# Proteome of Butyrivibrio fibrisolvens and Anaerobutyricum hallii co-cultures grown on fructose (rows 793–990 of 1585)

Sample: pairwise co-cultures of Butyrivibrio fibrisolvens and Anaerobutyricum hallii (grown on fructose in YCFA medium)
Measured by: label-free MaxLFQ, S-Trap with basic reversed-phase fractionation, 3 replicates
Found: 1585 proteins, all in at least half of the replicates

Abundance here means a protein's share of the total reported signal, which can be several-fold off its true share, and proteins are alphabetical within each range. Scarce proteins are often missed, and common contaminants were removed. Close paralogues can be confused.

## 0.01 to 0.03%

| Gene or accession | Protein name | Organism |
| --- | --- | --- |
| SHH02283.1 | argininosuccinate lyase | Butyrivibrio fibrisolvens |
| SHH02590.1 | SPFH domain / Band 7 family protein | Butyrivibrio fibrisolvens |
| SHH02768.1 | small conductance mechanosensitive channel | Butyrivibrio fibrisolvens |
| SHH02883.1 | acetolactate synthase, large subunit | Butyrivibrio fibrisolvens |
| SHH03162.1 | chorismate synthase | Butyrivibrio fibrisolvens |
| SHH04060.1 | Uncharacterized protein, UPF0160 family | Butyrivibrio fibrisolvens |
| SHH04764.1 | iron (metal) dependent repressor, DtxR family | Butyrivibrio fibrisolvens |
| SHH12792.1 | oligopeptide transport system permease protein | Butyrivibrio fibrisolvens |
| SHH41431.1 | hypothetical protein SAMN02745229_00382 | Butyrivibrio fibrisolvens |
| SHH41547.1 | FHA domain-containing protein | Butyrivibrio fibrisolvens |
| SHH41988.1 | hypothetical protein SAMN02745229_00399 | Butyrivibrio fibrisolvens |
| SHH42400.1 | Acyl-CoA synthetase (AMP-forming)/AMP-acid ligase II | Butyrivibrio fibrisolvens |
| SHH42471.1 | pseudouridine kinase | Butyrivibrio fibrisolvens |
| SHH42638.1 | DNA polymerase I | Butyrivibrio fibrisolvens |
| SHH42765.1 | ACT domain-containing protein | Butyrivibrio fibrisolvens |
| SHH43026.1 | nicotinate phosphoribosyltransferase | Butyrivibrio fibrisolvens |
| SHH43655.1 | GTP-binding protein LepA | Butyrivibrio fibrisolvens |
| SHH46020.1 | homocysteine S-methyltransferase | Butyrivibrio fibrisolvens |
| SHH48393.1 | ribosome biogenesis GTPase A | Butyrivibrio fibrisolvens |
| SHH48616.1 | 5'-deoxynucleotidase | Butyrivibrio fibrisolvens |
| SHH48654.1 | L-threonine aldolase | Butyrivibrio fibrisolvens |
| SHH48736.1 | ribose-phosphate pyrophosphokinase | Butyrivibrio fibrisolvens |
| SHH49143.1 | methyl-accepting chemotaxis protein | Butyrivibrio fibrisolvens |
| SHH52459.1 | ATP-binding cassette, subfamily B | Butyrivibrio fibrisolvens |
| SHH52500.1 | ATP-binding cassette, subfamily B | Butyrivibrio fibrisolvens |
| SHH53662.1 | 3-dehydroquinate dehydratase | Butyrivibrio fibrisolvens |
| SHH54455.1 | zinc-ribbon domain-containing protein | Butyrivibrio fibrisolvens |
| SHH57962.1 | Galactose mutarotase | Butyrivibrio fibrisolvens |
| SHH58004.1 | L-serine dehydratase | Butyrivibrio fibrisolvens |
| SHH66874.1 | Arginine/lysine/ornithine decarboxylase | Butyrivibrio fibrisolvens |
| SHH67134.1 | ferrous iron transport protein B | Butyrivibrio fibrisolvens |
| SHH67197.1 | Carbohydrate binding module (family 6) | Butyrivibrio fibrisolvens |
| SHH67973.1 | DNA-binding response regulator, OmpR family, contains REC and winged-helix (wHTH) domain | Butyrivibrio fibrisolvens |
| SHH68513.1 | fructokinase | Butyrivibrio fibrisolvens |
| SHH69073.1 | putative multiple sugar transport system permease protein | Butyrivibrio fibrisolvens |
| SHH69892.1 | N-carbamoylputrescine amidase | Butyrivibrio fibrisolvens |
| SHH70451.1 | L-ribulose-5-phosphate 4-epimerase | Butyrivibrio fibrisolvens |
| SHH82556.1 | MoxR-like ATPase | Butyrivibrio fibrisolvens |
| SHH83003.1 | Cysteine-rich secretory protein family protein | Butyrivibrio fibrisolvens |
| SHH83063.1 | aspartate carbamoyltransferase | Butyrivibrio fibrisolvens |
| SHH83645.1 | polyphosphate kinase | Butyrivibrio fibrisolvens |
| SHH88049.1 | diguanylate cyclase (GGDEF) domain-containing protein | Butyrivibrio fibrisolvens |
| SHH88205.1 | dUTP pyrophosphatase | Butyrivibrio fibrisolvens |
| SHH88580.1 | glycogen operon protein | Butyrivibrio fibrisolvens |
| SHH89231.1 | Sugar kinase of the NBD/HSP70 family, may contain an N-terminal HTH domain | Butyrivibrio fibrisolvens |
| SHH89281.1 | putative multiple sugar transport system permease protein | Butyrivibrio fibrisolvens |
| SHH89950.1 | small GTP-binding protein domain-containing protein | Butyrivibrio fibrisolvens |
| SHH92857.1 | hypothetical protein SAMN02745229_01197 | Butyrivibrio fibrisolvens |
| SHH94243.1 | Predicted component of the ribosome quality control (RQC) complex, YloA/Tae2 family, contains fibronectin-binding (FbpA) and DUF814 domains | Butyrivibrio fibrisolvens |
| SHH94460.1 | pyridoxine kinase | Butyrivibrio fibrisolvens |
| SHI03142.1 | Radical SAM superfamily enzyme YgiQ, UPF0313 family | Butyrivibrio fibrisolvens |
| SHI03775.1 | carbamoyl-phosphate synthase large subunit | Butyrivibrio fibrisolvens |
| SHI04250.1 | Capsular polysaccharide biosynthesis protein | Butyrivibrio fibrisolvens |
| SHI04270.1 | exopolysaccharide biosynthesis polyprenyl glycosylphosphotransferase | Butyrivibrio fibrisolvens |
| SHI04682.1 | c-di-AMP phosphodiesterase, consists of a GGDEF-like and DHH domains | Butyrivibrio fibrisolvens |
| SHI05094.1 | small subunit ribosomal protein S1 | Butyrivibrio fibrisolvens |
| SHI11147.1 | hypothetical protein SAMN02745229_01469 | Butyrivibrio fibrisolvens |
| SHI11301.1 | adenylosuccinate lyase | Butyrivibrio fibrisolvens |
| SHI11750.1 | hypothetical protein SAMN02745229_01520 | Butyrivibrio fibrisolvens |
| SHI12876.1 | ech hydrogenase subunit C | Butyrivibrio fibrisolvens |
| SHI13586.1 | DNA helicase-2 / ATP-dependent DNA helicase PcrA | Butyrivibrio fibrisolvens |
| SHI13938.1 | Uncharacterized protein YxjI | Butyrivibrio fibrisolvens |
| SHI15130.1 | hypothetical protein SAMN02745229_01676 | Butyrivibrio fibrisolvens |
| SHI15204.1 | cation-transporting ATPase E | Butyrivibrio fibrisolvens |
| SHI15326.1 | chemotaxis protein CheD | Butyrivibrio fibrisolvens |
| SHI15347.1 | purine-binding chemotaxis protein CheW | Butyrivibrio fibrisolvens |
| SHI15803.1 | hypothetical protein SAMN02745229_01746 | Butyrivibrio fibrisolvens |
| SHI15921.1 | GTP pyrophosphokinase | Butyrivibrio fibrisolvens |
| SHI16735.1 | hypothetical protein SAMN02745229_01782 | Butyrivibrio fibrisolvens |
| SHI17354.1 | flagellin | Butyrivibrio fibrisolvens |
| SHI17545.1 | N6-L-threonylcarbamoyladenine synthase | Butyrivibrio fibrisolvens |
| SHI17719.1 | histidinol-phosphate aminotransferase | Butyrivibrio fibrisolvens |
| SHI17771.1 | diguanylate cyclase (GGDEF) domain-containing protein | Butyrivibrio fibrisolvens |
| SHI18432.1 | ATPase components of ABC transporters with duplicated ATPase domains | Butyrivibrio fibrisolvens |
| SHI18440.1 | Enterochelin esterase | Butyrivibrio fibrisolvens |
| SHI18556.1 | Beta-lactamase superfamily domain-containing protein | Butyrivibrio fibrisolvens |
| SHI18631.1 | GTP cyclohydrolase I | Butyrivibrio fibrisolvens |
| SHI18649.1 | hypothetical protein SAMN02745229_01955 | Butyrivibrio fibrisolvens |
| SHI19987.1 | LacI family transcriptional regulator | Butyrivibrio fibrisolvens |
| SHI20028.1 | branched-chain amino acid transport system ATP-binding protein | Butyrivibrio fibrisolvens |
| SHI20055.1 | UDP-N-acetylmuramoyl-tripeptide--D-alanyl-D-alanine ligase | Butyrivibrio fibrisolvens |
| SHI20082.1 | DNA-binding transcriptional regulator, XRE-family HTH domain | Butyrivibrio fibrisolvens |
| SHI20810.1 | hypothetical protein SAMN02745229_02092 | Butyrivibrio fibrisolvens |
| SHI23039.1 | peptidoglycan glycosyltransferase | Butyrivibrio fibrisolvens |
| SHI23145.1 | 16S rRNA (guanine966-N2)-methyltransferase | Butyrivibrio fibrisolvens |
| SHI23198.1 | ATP phosphoribosyltransferase regulatory subunit | Butyrivibrio fibrisolvens |
| SHI24140.1 | GTP-binding protein Era | Butyrivibrio fibrisolvens |
| SHI24196.1 | alanine racemase | Butyrivibrio fibrisolvens |
| SHI24404.1 | prephenate dehydrogenase | Butyrivibrio fibrisolvens |
| SHI24413.1 | 3-phosphoshikimate 1-carboxyvinyltransferase | Butyrivibrio fibrisolvens |
| SHI25052.1 | Acetyltransferase (GNAT) domain-containing protein | Butyrivibrio fibrisolvens |
| SHI25337.1 | 2-C-methyl-D-erythritol 2,4-cyclodiphosphate synthase | Butyrivibrio fibrisolvens |
| SHI25388.1 | peptide chain release factor 1 | Butyrivibrio fibrisolvens |
| SHI25459.1 | N-acetylglutamate kinase | Butyrivibrio fibrisolvens |
| SHI25466.1 | acetylornithine/N-succinyldiaminopimelate aminotransferase | Butyrivibrio fibrisolvens |
| SHI25559.1 | 23S rRNA (uracil1939-C5)-methyltransferase | Butyrivibrio fibrisolvens |
| SHI25986.1 | nitrogen fixation protein NifU | Butyrivibrio fibrisolvens |
| SHI26040.1 | PH domain-containing protein | Butyrivibrio fibrisolvens |
| SHI26057.1 | CubicO group peptidase, beta-lactamase class C family | Butyrivibrio fibrisolvens |
| SHI26907.1 | preprotein translocase subunit SecE | Butyrivibrio fibrisolvens |
| SHI27323.1 | protein of unknown function | Butyrivibrio fibrisolvens |
| SHI27689.1 | hypothetical protein SAMN02745229_02663 | Butyrivibrio fibrisolvens |
| SHI27727.1 | diguanylate cyclase (GGDEF) domain-containing protein | Butyrivibrio fibrisolvens |
| SHI27749.1 | reactive intermediate/imine deaminase | Butyrivibrio fibrisolvens |
| SHI27813.1 | DNA helicase/exodeoxyribonuclease V, subunit A | Butyrivibrio fibrisolvens |
| SHI27824.1 | Protein of unknown function | Butyrivibrio fibrisolvens |
| SHI28057.1 | Macrophage migration inhibitory factor (MIF) | Butyrivibrio fibrisolvens |
| SHI28078.1 | phosphoribosylaminoimidazolecarboxamide formyltransferase / IMP cyclohydrolase | Butyrivibrio fibrisolvens |
| SHI28386.1 | hypothetical protein SAMN02745229_02752 | Butyrivibrio fibrisolvens |
| SHI28472.1 | Glycerophosphoryl diester phosphodiesterase | Butyrivibrio fibrisolvens |
| SHI28631.1 | peptidyl-tRNA hydrolase, PTH1 family | Butyrivibrio fibrisolvens |
| SHI28655.1 | GDSL-like Lipase/Acylhydrolase family protein | Butyrivibrio fibrisolvens |
| SHI29587.1 | 5'-nucleotidase /3'-nucleotidase /exopolyphosphatase | Butyrivibrio fibrisolvens |
| SHI29737.1 | alpha-L-fucosidase | Butyrivibrio fibrisolvens |
| SHI31335.1 | Glycosyltransferase involved in cell wall bisynthesis | Butyrivibrio fibrisolvens |
| SHI31614.1 | mannose-1-phosphate guanylyltransferase | Butyrivibrio fibrisolvens |
| SHI32951.1 | Glycosyltransferase involved in cell wall bisynthesis | Butyrivibrio fibrisolvens |
| SHI36343.1 | RNA methyltransferase, TrmH family | Butyrivibrio fibrisolvens |
| SHI36521.1 | Membrane protein implicated in regulation of membrane protease activity | Butyrivibrio fibrisolvens |
| SHI38237.1 | 4-O-beta-D-mannosyl-D-glucose phosphorylase | Butyrivibrio fibrisolvens |
| SHI39901.1 | trk system potassium uptake protein TrkA | Butyrivibrio fibrisolvens |
| SHI40578.1 | Polysaccharide pyruvyl transferase family protein WcaK | Butyrivibrio fibrisolvens |
| SHI42067.1 | 23S rRNA (cytosine1962-C5)-methyltransferase | Butyrivibrio fibrisolvens |
| SHI43864.1 | dihydroorotate dehydrogenase electron transfer subunit | Butyrivibrio fibrisolvens |
| SHI46573.1 | phosphoribosylglycinamide formyltransferase-1 | Butyrivibrio fibrisolvens |
| SHI49907.1 | 8-oxo-dGTP pyrophosphatase MutT, NUDIX family | Butyrivibrio fibrisolvens |
| SHI50159.1 | tRNA (guanine-N7-)-methyltransferase | Butyrivibrio fibrisolvens |
| SHI52630.1 | glycerol kinase | Butyrivibrio fibrisolvens |
| SHI52765.1 | CubicO group peptidase, beta-lactamase class C family | Butyrivibrio fibrisolvens |
| SHI56684.1 | chromosome partitioning protein, ParB family | Butyrivibrio fibrisolvens |
| SHI58092.1 | diguanylate cyclase (GGDEF) domain-containing protein | Butyrivibrio fibrisolvens |
| SHI58950.1 | Ribosomal protein L7Ae | Butyrivibrio fibrisolvens |
| SHI59465.1 | Uncharacterized conserved protein YloU, alkaline shock protein (Asp23) family | Butyrivibrio fibrisolvens |
| SHI62044.1 | Protein N-acetyltransferase, RimJ/RimL family | Butyrivibrio fibrisolvens |
| SHI69501.1 | SCP-2 sterol transfer family protein | Butyrivibrio fibrisolvens |
| SHI70567.1 | putative N6-adenine-specific DNA methylase | Butyrivibrio fibrisolvens |
| SHI72715.1 | hypothetical protein SAMN02745229_03529 | Butyrivibrio fibrisolvens |
| SHI72841.1 | serine O-acetyltransferase | Butyrivibrio fibrisolvens |
| SHI76280.1 | beta-glucosidase | Butyrivibrio fibrisolvens |
| SHI76470.1 | Predicted oxidoreductase of the aldo/keto reductase family | Butyrivibrio fibrisolvens |
| SHI77737.1 | acetolactate synthase, small subunit | Butyrivibrio fibrisolvens |
| SHI77806.1 | 5-methyltetrahydrofolate--homocysteine methyltransferase | Butyrivibrio fibrisolvens |
| SHI77936.1 | F-type H+-transporting ATPase subunit gamma | Butyrivibrio fibrisolvens |
| SHI80624.1 | Methyl-accepting chemotaxis protein | Butyrivibrio fibrisolvens |
| SHI80781.1 | MoxR-like ATPase | Butyrivibrio fibrisolvens |
| SHI84498.1 | 4-hydroxy-3-methylbut-2-enyl diphosphate reductase | Butyrivibrio fibrisolvens |
| SHI84818.1 | electron transport complex protein RnfG | Butyrivibrio fibrisolvens |
| SHI88663.1 | UDP-2-acetamido-2,6-beta-L-arabino-hexul-4-ose reductase | Butyrivibrio fibrisolvens |
| SHI90369.1 | serine/threonine protein kinase | Butyrivibrio fibrisolvens |
| SHI92127.1 | molecular chaperone Hsp33 | Butyrivibrio fibrisolvens |
| SHI92164.1 | diaminopimelate epimerase | Butyrivibrio fibrisolvens |
| SHI92549.1 | hypothetical protein SAMN02745229_03849 | Butyrivibrio fibrisolvens |
| SHI92754.1 | 4-alpha-glucanotransferase | Butyrivibrio fibrisolvens |
| SHI93411.1 | Glycosyl hydrolase family 67 N-terminus | Butyrivibrio fibrisolvens |
| SHI93876.1 | endoglucanase | Butyrivibrio fibrisolvens |
| SHI94798.1 | UTP-glucose-1-phosphate uridylyltransferase | Butyrivibrio fibrisolvens |
| SHI95531.1 | Ca-activated chloride channel family protein | Butyrivibrio fibrisolvens |
| SHI95698.1 | glutamate synthase (NADPH/NADH) small chain | Butyrivibrio fibrisolvens |
| SHI95733.1 | glutamate synthase (ferredoxin) | Butyrivibrio fibrisolvens |
| SHI99331.1 | capsular exopolysaccharide family | Butyrivibrio fibrisolvens |
| SHJ00265.1 | hypothetical protein SAMN02745229_03958 | Butyrivibrio fibrisolvens |
| SHJ01379.1 | polar amino acid transport system substrate-binding protein | Butyrivibrio fibrisolvens |
| SHJ02510.1 | zinc-ribbon domain-containing protein | Butyrivibrio fibrisolvens |
| SHJ04042.1 | Right handed beta helix region | Butyrivibrio fibrisolvens |
| SHJ04078.1 | hypothetical protein SAMN02745229_04015 | Butyrivibrio fibrisolvens |
| SHJ04542.1 | Uncharacterized protein YPO0396 | Butyrivibrio fibrisolvens |
| SHJ06167.1 | hypothetical protein SAMN02745229_04046 | Butyrivibrio fibrisolvens |
| SHJ06721.1 | hypothetical protein SAMN02745229_04050 | Butyrivibrio fibrisolvens |
| SHJ07763.1 | Methyltransferase domain-containing protein | Butyrivibrio fibrisolvens |
| SHJ09866.1 | exodeoxyribonuclease-3 | Butyrivibrio fibrisolvens |
| WP_021907073.1 | NADH dehydrogenase | Anaerobutyricum hallii |
| WP_022170698.1 | ribose-phosphate pyrophosphokinase | Anaerobutyricum hallii |
| WP_096238863.1 | glutamate--tRNA ligase | Anaerobutyricum hallii |
| WP_096238961.1 | single-stranded DNA-binding protein | Anaerobutyricum hallii |
| WP_096239005.1 | Asp-tRNA(Asn)/Glu-tRNA(Gln) amidotransferase subunit GatA | Anaerobutyricum hallii |
| WP_096239006.1 | Asp-tRNA(Asn)/Glu-tRNA(Gln) amidotransferase subunit GatB | Anaerobutyricum hallii |
| WP_096239021.1 | phenylalanine--tRNA ligase subunit beta | Anaerobutyricum hallii |
| WP_096239064.1 | hypothetical protein | Anaerobutyricum hallii |
| WP_096239214.1 | shikimate dehydrogenase | Anaerobutyricum hallii |
| WP_096239364.1 | ATP-dependent Clp protease ATP-binding subunit ClpX | Anaerobutyricum hallii |
| WP_096239400.1 | 3-isopropylmalate dehydratase large subunit | Anaerobutyricum hallii |
| WP_096239437.1 | redox-sensing transcriptional repressor Rex | Anaerobutyricum hallii |
| WP_096239448.1 | acetyl-CoA carboxylase biotin carboxyl carrier protein | Anaerobutyricum hallii |
| WP_096239503.1 | molybdopterin-dependent oxidoreductase | Anaerobutyricum hallii |
| WP_096239578.1 | phenylacetate--CoA ligase | Anaerobutyricum hallii |
| WP_096239584.1 | pyridoxal phosphate-dependent aminotransferase | Anaerobutyricum hallii |
| WP_096239677.1 | transporter substrate-binding domain-containing protein | Anaerobutyricum hallii |
| WP_096239890.1 | electron transport complex subunit RsxC | Anaerobutyricum hallii |
| WP_096240406.1 | molecular chaperone DnaJ | Anaerobutyricum hallii |
| WP_096240445.1 | amino acid ABC transporter ATP-binding protein | Anaerobutyricum hallii |
| WP_096240489.1 | glutamine--tRNA ligase/YqeY domain fusion protein | Anaerobutyricum hallii |
| WP_096240949.1 | hypothetical protein | Anaerobutyricum hallii |
| WP_096240951.1 | valine--tRNA ligase | Anaerobutyricum hallii |
| WP_096240996.1 | glutamine-hydrolyzing GMP synthase | Anaerobutyricum hallii |
| WP_096241140.1 | F0F1 ATP synthase subunit alpha | Anaerobutyricum hallii |
| WP_096241308.1 | isoleucine--tRNA ligase | Anaerobutyricum hallii |
| WP_096241507.1 | YidC/Oxa1 family membrane protein insertase | Anaerobutyricum hallii |
| WP_096241569.1 | threonine ammonia-lyase | Anaerobutyricum hallii |